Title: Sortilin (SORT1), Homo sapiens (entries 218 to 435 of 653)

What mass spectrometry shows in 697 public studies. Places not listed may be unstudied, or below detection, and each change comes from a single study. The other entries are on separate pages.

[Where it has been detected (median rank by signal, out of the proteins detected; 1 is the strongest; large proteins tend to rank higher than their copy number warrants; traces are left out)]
* MO3.13 cells  rank 2200 of 3200 (1 study)
* sensorimotor cortex  rank 2200 of 3200 (1 study)
* prostate cancer cells  rank 3500 of 8400 (2 studies, 3500 to 3600)
* mesenchymal stem cells  rank 3000 of 6300 (1 study)
* NCI-H660 cells  rank 3700 of 9500 (1 study)
* SH-SY5Y cells  rank 3300 of 7500 (9 studies, middle half 3200 to 3500)
* Caco-2 cells (Homo sapiens with Severe acute respiratory syndrome coronavirus 2)  rank 3000 of 5900 (2 studies, 2900 to 3100)
* KM12C cells  rank 3200 of 6800 (1 study)
* SK-N-BE(2)-C cells  rank 2700 of 4700 (1 study)
* PeTa cells  rank 2300 of 3700 (1 study)
* LM2 cells  rank 3300 of 7400 (1 study)
* jejunal enteroids  rank 3200 of 6700 (1 study)
* MDA-MB-231 cells  rank 2900 of 5700 (19 studies, middle half 2200 to 3700)
* osteosarcoma cells  rank 3300 of 7100 (1 study)
* iPSC-derived myoblasts  rank 3000 of 5700 (1 study)
* middle temporal gyrus  rank 2200 of 3200 (1 study)
* prostate cancer organoids  rank 3300 of 7100 (1 study)
* NCI-H2030 cells  rank 3000 of 5600 (2 studies, 2500 to 3400)
* RPE-1 cells  rank 2700 of 4600 (1 study)
* enteroids  rank 3200 of 6300 (1 study)
* Calu-3 cells  rank 3400 of 7400 (1 study)
* CCRF-CEM cells  rank 2400 of 3600 (1 study)
* LGG275 astrocytoma cells  rank 2900 of 5300 (1 study)
* breast  rank 3200 of 6600 (2 studies, 2700 to 3800)
* C3A cells  rank 2400 of 3400 (1 study)
* AMO-1 cells  rank 2900 of 5300 (1 study)
* Merkel cell carcinoma xenograft tumor (Homo sapiens with Mus musculus)  rank 4200 of 11000 (1 study)
* cardiac microtissue  rank 2300 of 3300 (1 study)
* telencephalic organoids  rank 3100 of 5900 (1 study)
* vertebra  rank 3100 of 5700 (1 study)
* SW620 cells  rank 3400 of 7200 (2 studies, 2700 to 4200)
* PEO1 cells  rank 3200 of 6300 (1 study)
* HEK293T cells  rank 3400 of 7100 (19 studies, middle half 2800 to 4400)
* HMC3 cells  rank 3700 of 8100 (2 studies, 1900 to 5400)
* midbrain organoids  rank 3200 of 6300 (1 study)
* myocardium  rank 3200 of 6000 (1 study)
* aortic valve  rank 2500 of 3800 (1 study)
* bone marrow mesenchymal stem cells  rank 3400 of 7100 (1 study)
* ovarian clear cell carcinoma cells  rank 3200 of 6100 (1 study)
* SNU-C5 cells  rank 3700 of 8000 (1 study)
* breast tumor  rank 2800 of 4700 (4 studies, 1900 to 3400)
* Caco-2 cells  rank 2800 of 4500 (3 studies, 1100 to 3000)
* proximal tubular epithelial cells  rank 3300 of 6400 (1 study)
* SNU-C5 cells (Homo sapiens with Escherichia coli)  rank 3900 of 9100 (1 study)
* MDA-MB-415 cells  rank 2600 of 4000 (1 study)
* liver metastasis  rank 3500 of 7000 (1 study)
* KM12SM cells  rank 3400 of 6700 (1 study)
* bile duct  rank 2800 of 4600 (1 study)
* 143B cells  rank 2800 of 4500 (1 study)
* synovial membrane  rank 3500 of 7000 (1 study)
* T-REx-293 cells  rank 3500 of 7100 (2 studies, 3300 to 3800)
* colon  rank 2900 of 4800 (3 studies, 2400 to 4000)
* cholangiocytes  rank 3600 of 7500 (1 study)
* BT-549 cells  rank 2900 of 4800 (1 study)
* SW1463 cells  rank 3900 of 8600 (1 study)
* left atrium  rank 3100 of 5300 (1 study)
* HEK293A cells  rank 2800 of 4400 (1 study)
* pluripotent stem cells  rank 3200 of 5600 (1 study)
* WaGa cells (Homo sapiens with Merkel cell polyomavirus)  rank 2800 of 4200 (1 study)
* ERα-CALUX cells  rank 3000 of 4700 (1 study)
* HT-29 cells  rank 3900 of 8300 (4 studies, 2300 to 5200)
* skin organoid epidermis  rank 3600 of 7100 (1 study)
* iPSC-derived macrophages  rank 3200 of 5300 (3 studies, 1500 to 5800)
* KURAMOCHI cells  rank 3100 of 5100 (1 study)
* right atrial appendage  rank 2700 of 3900 (1 study)
* induced hepatocytes  rank 3300 of 5900 (1 study)
* NIH:OVCAR-3 cells  rank 3100 of 4900 (1 study)
* 293T cells  rank 3800 of 7600 (1 study)
* Huh7 cells (Homo sapiens with SARS coronavirus)  rank 3500 of 6500 (1 study)
* giant cell tumor of bone cells  rank 3700 of 7000 (1 study)
* gastric cancer cell lines  rank 3800 of 7500 (1 study)
* intestinal organoid monolayers (Homo sapiens with microbial community)  rank 3500 of 6300 (1 study)
* Calu-3 cells (Homo sapiens with Severe acute respiratory syndrome coronavirus 2)  rank 3800 of 7400 (1 study)
* U2OS cells  rank 3800 of 7300 (6 studies, 2200 to 5500)
* stem cell-derived cerebral organoids  rank 3300 of 5600 (1 study)
* brain organoids (Homo sapiens with Oropouche virus)  rank 3200 of 5200 (1 study)
* KM12L4a cells  rank 3400 of 5600 (1 study)
* RKO cells  rank 3800 of 7100 (2 studies, 2600 to 5000)
* 293T cells (Homo sapiens with Severe acute respiratory syndrome coronavirus 2)  rank 3900 of 7600 (1 study)
* RH36 cells  rank 2900 of 4300 (1 study)
* peripheral blood mononuclear cells  rank 3600 of 6500 (2 studies, 3200 to 4100)
* SUM159PT cells  rank 3600 of 6400 (3 studies, 2800 to 3600)
* NALM-6 cells  rank 4100 of 8100 (1 study)
* D283 Med cells  rank 4400 of 9600 (1 study)
* fibroblasts  rank 3900 of 7500 (2 studies, 2900 to 5000)
* LS180 cells  rank 4800 of 11000 (1 study)
* OVCAR-8 cells  rank 3700 of 6600 (1 study)
* MOLT-4 cells  rank 3600 of 6100 (1 study)
* AML cells  rank 3600 of 6000 (1 study)
* lentoid bodies  rank 4400 of 8700 (1 study)
* A549 cells  rank 4300 of 8400 (4 studies, 3500 to 5900)
* DKFZ-BT66 cells  rank 3600 of 5700 (1 study)
* 1321N1 cells  rank 4900 of 11000 (1 study)
* liver spheroids  rank 3600 of 5900 (1 study)
* GAMG cells  rank 3800 of 6600 (1 study)
* MEG-01 cells  rank 4100 of 7400 (1 study)
* DLD-1 cells  rank 4600 of 9300 (2 studies, 3900 to 5300)
* lung tumor  rank 3700 of 5800 (2 studies, 2900 to 4400)
* dermal fibroblasts  rank 3600 of 5700 (1 study)
* Huh7 cells (Homo sapiens with Severe acute respiratory syndrome coronavirus 2)  rank 4200 of 7600 (1 study)
* patient-derived tumoroids  rank 3900 of 6600 (1 study)
* choroid plexus organoids  rank 3900 of 6300 (1 study)
* peripheral blood AML blasts  rank 3600 of 5500 (1 study)
* KBM-7 cells  rank 4200 of 7500 (1 study)
* Hs 578T cells  rank 3600 of 5500 (1 study)
* Huh7 cells  rank 4200 of 7400 (8 studies, middle half 2800 to 4900)
* hepatic stellate cells  rank 3900 of 6400 (1 study)
* right atrium  rank 3600 of 5200 (2 studies, 3500 to 3600)
* pelvis bone marrow  rank 3700 of 5500 (1 study)
* A673 cells  rank 3800 of 5900 (2 studies, 3400 to 4300)
* germinal vesicle oocytes  rank 3900 of 6000 (1 study)
* Ramos cells  rank 4000 of 6600 (1 study)
* MFM223 and MDA-MB-231 cells  rank 4200 of 6900 (1 study)
* colorectal adenoma  rank 4000 of 6300 (2 studies, 3000 to 5000)
* SK-N-BE(2) cells  rank 4400 of 7600 (1 study)
* pelvis  rank 3800 of 5400 (1 study)
* vertebra bone marrow  rank 3800 of 5400 (1 study)
* NCI-H1568 cells  rank 4400 of 7200 (1 study)
* exocrine pancreas  rank 4200 of 6700 (1 study)
* QBI-293 cells  rank 4400 of 7000 (1 study)
* A375 cells  rank 4900 of 8500 (2 studies)
* HCT116 cells  rank 4800 of 8100 (8 studies, middle half 4100 to 5100)
* GP2d cells  rank 4300 of 6200 (1 study)
* cultured cancer cells  rank 4900 of 8300 (1 study)
* HFFF2 cells (Homo sapiens with Human betaherpesvirus 5)  rank 4500 of 6800 (1 study)
* MM.1S cells  rank 5000 of 8300 (1 study)
* HT-1080 cells  rank 5000 of 8200 (1 study)
* MIA PaCa-2 cells  rank 4600 of 6900 (2 studies, 4500 to 4700)
* A549 cells (Homo sapiens with Influenza A virus)  rank 5100 of 8600 (1 study)
* hippocampal graft (Homo sapiens with Mus musculus)  rank 4900 of 7600 (1 study)
* K029A cells  rank 4500 of 6600 (1 study)
* foreskin fibroblasts  rank 4800 of 7200 (1 study)
* urothelial cells (Homo sapiens with BK polyomavirus)  rank 4900 of 7500 (1 study)
* urothelial cells  rank 4900 of 7500 (1 study)
* SaOS-2 cells  rank 4800 of 7000 (1 study)
* leukemic stem/progenitor cells  rank 5100 of 7800 (1 study)
* fibroblasts (Homo sapiens with Murine respirovirus)  rank 5000 of 7300 (1 study)
* LNCaP cells  rank 5900 of 8800 (1 study)
* MAST109 cells  rank 6000 of 8700 (1 study)
* Mast97 cells  rank 6000 of 8700 (1 study)

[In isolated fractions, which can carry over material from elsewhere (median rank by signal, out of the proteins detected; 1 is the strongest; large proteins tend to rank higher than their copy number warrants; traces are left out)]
* metastatic melanoma tissue, extracellular vesicles  rank 94 of 6000 (1 study)
* endometrial tumor, extracellular vesicles  rank 56 of 900 (1 study)
* adipocytes, extracellular vesicles  rank 98 of 920 (1 study)
* myoblasts, membranes  rank 240 of 3000 (1 study)
* rhabdomyosarcoma cells, membranes  rank 310 of 4500 (1 study)
* MCF-7 cells, extracellular vesicles  rank 230 of 2000 (1 study)
* K562 cells, lysosomes  rank 380 of 3700 (1 study)
* MRC-5 cells, membranes  rank 360 of 2800 (1 study)
* retinal pigment epithelium, mitochondria-enriched fraction  rank 460 of 4100 (1 study)
* brain white matter, myelin  rank 510 of 4600 (1 study)
* P493-6 cells, membranes  rank 430 of 2700 (1 study)
* ARPE-19 cells, early endosomes  rank 460 of 2600 (1 study)
* neuroblastoma xenograft, plasma membrane  rank 610 of 4300 (1 study)
* T128 cells, cell surface  rank 490 of 2800 (1 study)
* HCC4018 cells, culture medium  rank 360 of 1500 (1 study)
* iPSC-derived astrocytes, culture medium  rank 570 of 3100 (1 study)
* HEK293T cells, extracellular vesicles  rank 600 of 3400 (2 studies, 160 to 1000)
* SK-N-BE(2)-C cells, plasma membrane  rank 740 of 4900 (1 study)
* RKO cells, culture medium  rank 500 of 2200 (1 study)
* MDA-MB-468 cells, culture medium  rank 530 of 2400 (1 study)
* SK-BR-3 cells, membranes  rank 550 of 2500 (1 study)
* plasma cells, cell surface  rank 670 of 3500 (1 study)
* colorectal cancer organoids, culture medium  rank 700 of 3700 (1 study)
* IMR-5 cells, plasma membrane  rank 820 of 4500 (1 study)
* SH-SY5Y cells, plasma membrane  rank 830 of 4600 (1 study)
* HEK293T cells, lysosomes  rank 680 of 2700 (1 study)
* myotubes, culture medium  rank 670 of 2500 (1 study)
* LS1034 cells, culture medium  rank 1000 of 5700 (1 study)
* A549 cells, early endosomes (Homo sapiens with Influenza A virus)  rank 1200 of 7400 (1 study)
* Kelly cells, plasma membrane  rank 880 of 3400 (1 study)
* SW480 cells, culture medium  rank 1100 of 5100 (1 study)
* NBL-S cells, plasma membrane  rank 1100 of 4800 (1 study)
* iPSC-derived astrocytes, extracellular vesicles (Homo sapiens with JC polyomavirus)  rank 970 of 3600 (1 study)
* angular gyrus, Sarkosyl-soluble fraction  rank 1100 of 4000 (1 study)
* K562 cells, lysosomal insoluble fraction  rank 1100 of 3600 (1 study)
* spinal cord, synaptoneurosomes  rank 1300 of 5500 (1 study)
* cerebral cortex, synaptoneurosomes  rank 1400 of 5400 (1 study)
* hippocampus, RIPA buffer extract  rank 1200 of 4200 (1 study)
* angular gyrus, sarkosyl-insoluble fraction  rank 1700 of 7500 (1 study)
* glioblastoma cells, mitochondria-associated membranes  rank 1700 of 7500 (1 study)
* NB-EBC1 cells, plasma membrane  rank 1500 of 5000 (1 study)
* Huh7 cells, cytoplasm  rank 1700 of 5700 (1 study)
* HEK293 cells, mitochondria  rank 2000 of 7000 (2 studies, 1900 to 2000)
* A549 cells, late endosomes (Homo sapiens with Influenza A virus)  rank 2000 of 7200 (1 study)

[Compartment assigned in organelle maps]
* Golgi apparatus, including endosome and lysosome  HCC827 cells, MCF7 cells, NCI-H322 cells, U251 cells
* endoplasmic reticulum/sarcoplasmic reticulum  iPSC-CMs

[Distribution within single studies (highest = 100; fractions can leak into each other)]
* biliary tract cancer cell lines 100, endometrium cancer cell lines 61, skin cancer cell lines 49, central nervous system cancer cell lines 37, down to haematopoietic and lymphoid cancer cell lines 9
* SK-BR-3 cells 100, MCF7 cells 75, LCC2 cells 62, HCC1937 cells 57, down to BT-549 cells 19
* BT-20 cells 100, CAL-51 cells 81, MCF7 cells 74, T47D cells 73, down to SUM149PT cells 25
* MDA-MB-468 cells 100, MDA-MB-453 cells 75, SUM185PE cells 71, MDA-MB-231 cells 50, down to BT-549 cells 32
* induced pluripotent stem cells 100, embryoid bodies 65, foreskin fibroblasts 25
* induced pluripotent stem cells 100, HT-29 cells 43, RKO cells 39
* embryonic stem cells 100, embryoid bodies 84, foreskin fibroblasts 51
* embryoid bodies 100, embryonic stem cells 76, foreskin fibroblasts 45
* TOM-1 cells cell surface 100, KOPN-8 cells cell surface 75, BV-173 cells cell surface 67, REH cells cell surface 54, down to RS4;11 cells cell surface 16
* OCI-AML5 cells 100, MOLM-13 cells 25, Mono-Mac-6 cells 22, Kasumi-1 cells 17, down to RS4;11 cells 7
* SH-4 cells 100, SK-MEL-3 cells 77, SK-MEL-1 cells 42, RPMI-7951 cells 18, down to A375 cells 5
* A3 cells 100, COG-LL-317 cells 95, COG-LL-332h cells 90, MOLT-3 cells 85, down to COG-LL-394h cells 20
* COR-L24 cells 100, KYSE-270 cells 70, TT cells 13, SU.86.86 cells 8
* SK-BR-3 cells membranes 100, PNT2 cells membranes 30, Caco-2 cells membranes 11
* iPSC-derived endothelial cells 100, induced pluripotent stem cells 100, HUVEC 13
* Jurkat cells 100, HEK293T cells 82, CAL-33 cells 14, SK-N-AS cells 10
* adipocytes 100, white adipose tissue 45, stromal vascular fraction 24
* RPE1 cells 100, HEK293T cells 72, U2OS cells 43, HCT116 cells 36
* HepG2 cells 100, SNU-182 cells 63, Hep3B cells 61, PLC/PRF/5 cells 37, down to HuH-1 cells 9
* SK-MEL-2 cells 100, A431 cells 25, K562 cells 22, Jurkat cells 14, down to NCI-H1975 cells 2
* K562 cells 100, MCF7 cells 63, HepG2 cells 49, Jurkat cells 36, down to A549 cells 1
* HepG2 cells 100, SNU-182 cells 63, Hep3B cells 60, PLC/PRF/5 cells 37, down to HuH-1 cells 9
* NCI-H1437 cells culture medium 100, NCI-H1975 cells culture medium 13, NCI-H23 cells culture medium 7
* astrocytes membranes 100, GIN31 cells membranes 41, GIN8 cells membranes 31
* OVSAHO cells 100, CaOV3 cells 82, KURAMOCHI cells 47, NIH:OVCAR-3 cells 45, down to JHOC-5 cells 19
* K562 cells 100, MOLM-16 cells 34, NOMO-1 cells 21
* fractions of HEK293T cells: microsomes 100, SEC61b-positive ER membrane vesicles 68, whole 38
* fractions of aorta: anion exchange early peak 100, anion exchange late peak 9, whole extract 7
* fractions of MDA-MB-231 cells: blebbisomes 100, motile vesicles 91, large extracellular vesicles 61, small extracellular vesicles 35

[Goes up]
* ZDHHC9 knockdown vs control shRNA [human 143B osteosarcoma cells]: 1.6-fold (n=3)
* vemurafenib (24 h) vs untreated [human A375 melanoma cells]: 1.8-fold (n=3)
* DZNep vs vehicle, mock-infected [primary normal human bronchial epithelial cells (NHBE) grown in culture]: 1.6-fold (n=6)